== Dynein light intermediate chain (5574245) in Aedes aegypti [Q16RB5] ==

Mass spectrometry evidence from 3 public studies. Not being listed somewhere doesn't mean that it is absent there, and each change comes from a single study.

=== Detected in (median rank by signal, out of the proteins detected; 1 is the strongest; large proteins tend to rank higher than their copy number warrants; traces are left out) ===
• testis (Aedes aegypti with Wolbachia pipientis): #1100 of 2400 (1 study)
• Aag-2 cells (Aedes aegypti with Chikungunya virus): #860 of 1300 (1 study)
• midgut: #1700 of 2900 (1 study)

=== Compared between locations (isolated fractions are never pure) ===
• Aedes aegypti; early embryo vs testis: quantified only in testis (n=3)